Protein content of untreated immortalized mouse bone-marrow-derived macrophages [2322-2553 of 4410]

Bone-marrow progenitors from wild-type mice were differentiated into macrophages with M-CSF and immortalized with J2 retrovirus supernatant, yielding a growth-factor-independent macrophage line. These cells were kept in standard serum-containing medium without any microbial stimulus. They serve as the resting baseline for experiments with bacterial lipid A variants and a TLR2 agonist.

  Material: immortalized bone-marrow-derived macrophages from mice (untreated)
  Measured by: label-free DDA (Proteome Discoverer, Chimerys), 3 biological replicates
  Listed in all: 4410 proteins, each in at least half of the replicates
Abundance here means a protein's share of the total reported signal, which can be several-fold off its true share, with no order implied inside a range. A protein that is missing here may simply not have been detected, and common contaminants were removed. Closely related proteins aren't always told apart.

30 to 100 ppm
Asph (Aspartyl/asparaginyl beta-hydroxylase); Aspscr1 (Tether containing UBX domain for GLUT4); Cdc16 (Cell division cycle protein 16 homolog); Cwc22 (Pre-mRNA-splicing factor CWC22 homolog); Cwc27 (Spliceosome-associated protein CWC27 homolog); Dnajc24 (DnaJ homolog subfamily C member 24); Fam107b (Protein FAM107B); Fam32a (Protein FAM32A); Fhod1 (FH1/FH2 domain-containing protein 1); Gsk3a (Glycogen synthase kinase-3 alpha); Mecr (Enoyl-[acyl-carrier-protein] reductase, mitochondrial); Mia3 (Transport and Golgi organization protein 1 homolog); Mob4 (MOB-like protein phocein); Mon2 (Protein MON2 homolog); Mrpl11 (Large ribosomal subunit protein uL11m); Mrps22 (Small ribosomal subunit protein mS22); Ndufa6 (NADH dehydrogenase [ubiquinone] 1 alpha subcomplex subunit 6); Npl (N-acetylneuraminate lyase); Nt5c3a (Cytosolic 5'-nucleotidase 3A); Nudt16l1 (Tudor-interacting repair regulator protein); Oasl2 (2'-5'-oligoadenylate synthase-like protein 2); Patl1 (Protein PAT1 homolog 1); Pcyt1a (Choline-phosphate cytidylyltransferase A); Ptges2 (Prostaglandin E synthase 2).
Rab11fip5 (Rab11 family-interacting protein 5); Rab21 (Ras-related protein Rab-21); Rab8b (Ras-related protein Rab-8B); Rcor1 (REST corepressor 1); Rftn1 (Raftlin); Safb (Scaffold attachment factor B1); Sash3 (SAM and SH3 domain-containing protein 3); Stxbp3 (Syntaxin-binding protein 3); Swi5 (DNA repair protein SWI5 homolog); Synj1 (Synaptojanin-1); Tcf25 (Ribosome quality control complex subunit TCF25); Trappc5 (Trafficking protein particle complex subunit 5); Ubqln2 (Ubiquilin-2); Washc1 (WASH complex subunit 1); Ykt6 (Synaptobrevin homolog YKT6); Zfyve19 (Abscission/NoCut checkpoint regulator).

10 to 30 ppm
Abt1 (Activator of basal transcription 1); Acox3 (Peroxisomal acyl-coenzyme A oxidase 3); Actr1b (Beta-centractin); Ado (2-aminoethanethiol dioxygenase); Adpgk (ADP-dependent glucokinase); Ahcyl2 (Putative adenosylhomocysteinase 3); Aifm2 (Ferroptosis suppressor protein 1); Ak4 (Adenylate kinase 4, mitochondrial); Akap10 (A-kinase anchor protein 10, mitochondrial); Alad (Delta-aminolevulinic acid dehydratase); Anapc4 (Anaphase-promoting complex subunit 4); Ap1s1 (AP-1 complex subunit sigma-1A); Arfgef1 (Brefeldin A-inhibited guanine nucleotide-exchange protein 1); Arl1 (ADP-ribosylation factor-like protein 1); Arpc5l (Actin-related protein 2/3 complex subunit 5-like protein); Ate1 (Arginyl-tRNA--protein transferase 1); Becn1 (Beclin-1); Bst2 (Bone marrow stromal antigen 2); Btf3l4 (Transcription factor BTF3 homolog 4).
Ca13 (Carbonic anhydrase 13); Card9 (Caspase recruitment domain-containing protein 9); Ccdc93 (Coiled-coil domain-containing protein 93); Ccnk (Cyclin-K); Celf1 (CUGBP Elav-like family member 1); Cert1 (Ceramide transfer protein); Cfp (Properdin); Chaf1b (Chromatin assembly factor 1 subunit B); Chchd4 (Mitochondrial intermembrane space import and assembly protein 40); Chm (Rab proteins geranylgeranyltransferase component A 1); Chmp3 (Charged multivesicular body protein 3); Ckap4 (Cytoskeleton-associated protein 4); Clpb (Mitochondrial disaggregase); Cog1 (Conserved oligomeric Golgi complex subunit 1); Cog2 (Conserved oligomeric Golgi complex subunit 2); Colec12 (Collectin-12); Commd7 (COMM domain-containing protein 7); Commd9 (COMM domain-containing protein 9); Cttnbp2nl (CTTNBP2 N-terminal-like protein).
Ctu2 (Cytoplasmic tRNA 2-thiolation protein 2); Cux1 (Homeobox protein cut-like 1); Cyc1 (Cytochrome c1, heme protein, mitochondrial); Ddost (Dolichyl-diphosphooligosaccharide--protein glycosyltransferase 48 kDa subunit); Dennd10 (DENN domain-containing protein 10); Dffa (DNA fragmentation factor subunit alpha); Dmxl1 (DmX-like protein 1); Dnajb4 (DnaJ homolog subfamily B member 4); Eif4ebp1 (Eukaryotic translation initiation factor 4E-binding protein 1); Emc1 (ER membrane protein complex subunit 1); Eri1 (3'-5' exoribonuclease 1); Etfdh (Electron transfer flavoprotein-ubiquinone oxidoreductase, mitochondrial); Evl (Ena/VASP-like protein); Exoc5 (Exocyst complex component 5); Exosc7 (Exosome complex exonuclease RRP42); Fbxl15 (F-box/LRR-repeat protein 15); Fdxr (NADPH:adrenodoxin oxidoreductase, mitochondrial); Fgfr1op2 (FGFR1 oncogene partner 2 homolog); Fkbp8 (Peptidyl-prolyl cis-trans isomerase FKBP8).
Fnbp4 (Formin-binding protein 4); Gale (UDP-glucose 4-epimerase); Gipc1 (PDZ domain-containing protein GIPC1); Git2 (ARF GTPase-activating protein GIT2); Gla (Alpha-galactosidase A); Gmppa (Mannose-1-phosphate guanylyltransferase regulatory subunit alpha); Gng12 (Guanine nucleotide-binding protein G(I)/G(S)/G(O) subunit gamma-12); Gnl2 (Nucleolar GTP-binding protein 2); Golph3 (Golgi phosphoprotein 3); Gpx1 (Glutathione peroxidase 1); Grcc10 (Protein C10); Gstm5 (Glutathione S-transferase Mu 5); Gtf2e1 (General transcription factor IIE subunit 1); H1-1 (Histone H1.1); Hagh (Hydroxyacylglutathione hydrolase, mitochondrial); Hpgds (Hematopoietic prostaglandin D synthase); Hsd17b12 (Very-long-chain 3-oxoacyl-CoA reductase); Htatip2 (Protein HTATIP2); Htra2 (Serine protease HTRA2, mitochondrial).
Icam1 (Intercellular adhesion molecule 1); Ikbkb (Inhibitor of nuclear factor kappa-B kinase subunit beta); Il1rn (Interleukin-1 receptor antagonist protein); Imp3 (U3 small nucleolar ribonucleoprotein protein IMP3); Ireb2 (Iron-responsive element-binding protein 2); Iscu (Iron-sulfur cluster assembly enzyme ISCU); Jmjd6 (Bifunctional arginine demethylase and lysyl-hydroxylase JMJD6); Kctd10 (BTB/POZ domain-containing adapter for CUL3-mediated RhoA degradation protein 3); Kif2a (Kinesin-like protein KIF2A); Lsm12 (Protein LSM12); Ltv1 (Protein LTV1 homolog); Lyrm9 (LYR motif-containing protein 9); Madd (MAP kinase-activating death domain protein); Map1lc3b (Microtubule-associated protein 1 light chain 3 beta); Mcmbp (Mini-chromosome maintenance complex-binding protein); Metap1 (Methionine aminopeptidase 1); Micall2 (MICAL-like protein 2); Mink1 (Misshapen-like kinase 1); Mob2 (MOB kinase activator 2).
Morc3 (MORC family CW-type zinc finger protein 3); Mrpl41 (Large ribosomal subunit protein mL41); Mrtfb (Myocardin-related transcription factor B); Mvd (Diphosphomevalonate decarboxylase); Mydgf (Myeloid-derived growth factor); Ncor2 (Nuclear receptor corepressor 2); Ndufs4 (NADH dehydrogenase [ubiquinone] iron-sulfur protein 4, mitochondrial); Nhlrc2 (NHL repeat-containing protein 2); Nipbl (Nipped-B-like protein); Nmt2 (Glycylpeptide N-tetradecanoyltransferase 2); Noc3l (Nucleolar complex protein 3 homolog); Nol8 (Nucleolar protein 8); Nop10 (H/ACA ribonucleoprotein complex subunit 3); Nosip (Nitric oxide synthase-interacting protein); Nsa2 (Ribosome biogenesis protein NSA2 homolog); Nup85 (Nuclear pore complex protein Nup85); Otud6b (Deubiquitinase OTUD6B); Paf1 (RNA polymerase II-associated factor 1 homolog); Paip2 (Polyadenylate-binding protein-interacting protein 2).
Pgk2 (Phosphoglycerate kinase 2); Phf5a (PHD finger-like domain-containing protein 5A); Pi4ka (Phosphatidylinositol 4-kinase alpha); Pik3cg (Phosphatidylinositol 4,5-bisphosphate 3-kinase catalytic subunit gamma isoform); Pik3r4 (Phosphoinositide 3-kinase regulatory subunit 4); Plbd2 (Putative phospholipase B-like 2); Plcl2 (Inactive phospholipase C-like protein 2); Poldip2 (Polymerase delta-interacting protein 2); Polr1d (DNA-directed RNA polymerases I and III subunit RPAC2); Polr2e (DNA-directed RNA polymerases I, II, and III subunit RPABC1); Polr2i (DNA-directed RNA polymerase II subunit RPB9); Pon2 (Serum paraoxonase/arylesterase 2); Ppfibp1 (Liprin-beta-1); Ppm1b (Protein phosphatase 1B); Ppp1r10 (Serine/threonine-protein phosphatase 1 regulatory subunit 10); Ppp1r2 (Protein phosphatase inhibitor 2); Psmb9 (Proteasome subunit beta type-9); Psmf1 (Proteasome inhibitor PI31 subunit); Pus10 (tRNA pseudouridine synthase Pus10).
Ranbp9 (Ran-binding protein 9); Rasal1 (RasGAP-activating-like protein 1); Rbbp5 (Retinoblastoma-binding protein 5); Rheb (GTP-binding protein Rheb); Rngtt (mRNA-capping enzyme); Rrp1 (Ribosomal RNA processing protein 1 homolog A); Rtf1 (RNA polymerase-associated protein RTF1 homolog); Runx1 (Runt-related transcription factor 1); Sash1 (SAM and SH3 domain-containing protein 1); Sf3a2 (Splicing factor 3A subunit 2); Sik3 (Serine/threonine-protein kinase SIK3); Slc12a7 (Solute carrier family 12 member 7); Slc6a6 (Sodium- and chloride-dependent taurine transporter); Slc7a5 (Large neutral amino acids transporter small subunit 1); Smad2 (Mothers against decapentaplegic homolog 2); Smap1 (Stromal membrane-associated protein 1); Snap23 (Synaptosomal-associated protein 23); Snx8 (Sorting nexin-8); Ssu72 (RNA polymerase II subunit A C-terminal domain phosphatase SSU72).
Stag1 (Cohesin subunit SA-1); Stat5b (Signal transducer and activator of transcription 5B); Stk38 (Serine/threonine-protein kinase 38); Stx4 (Syntaxin-4); Tanc1 (Protein TANC1); Tbc1d23 (TBC1 domain family member 23); Tbcc (Tubulin-specific chaperone C); Tbcel (Tubulin-specific chaperone cofactor E-like protein); Tdp1 (Tyrosyl-DNA phosphodiesterase 1); Thg1l (Probable tRNA(His) guanylyltransferase); Thoc7 (THO complex subunit 7 homolog); Tle3 (Transducin-like enhancer protein 3); Tm9sf4 (Transmembrane 9 superfamily member 4); Tmed9 (Transmembrane emp24 domain-containing protein 9); Tmem106a (Transmembrane protein 106A); Tmx3 (Protein disulfide-isomerase TMX3); Tnip1 (TNFAIP3-interacting protein 1); Top1 (DNA topoisomerase 1); Tra2a (Transformer-2 protein homolog alpha).
Trim30a (Tripartite motif-containing protein 30A); Trir (Telomerase RNA component interacting RNase); Uba5 (Ubiquitin-like modifier-activating enzyme 5); Uba7 (Ubiquitin-like modifier-activating enzyme 7); Ube2v2 (Ubiquitin-conjugating enzyme E2 variant 2); Ubxn7 (UBX domain-containing protein 7); Ugdh (UDP-glucose 6-dehydrogenase); Unc119 (Protein unc-119 homolog A); Uqcrfs1 (Cytochrome b-c1 complex subunit Rieske, mitochondrial); Usp8 (Ubiquitin carboxyl-terminal hydrolase 8); Utp3 (Something about silencing protein 10); Vapb (Vesicle-associated membrane protein-associated protein B); Vps4a (Vacuolar protein sorting-associated protein 4A); Wdr55 (WD repeat-containing protein 55); Wdr74 (WD repeat-containing protein 74); Xab2 (Pre-mRNA-splicing factor SYF1); Xrcc1 (DNA repair protein XRCC1); Yrdc (Threonylcarbamoyl-AMP synthase); Ythdc1 (YTH domain-containing protein 1).
Zng1 (Zinc-regulated GTPase metalloprotein activator 1); Zzef1 (Zinc finger ZZ-type and EF-hand domain-containing protein 1).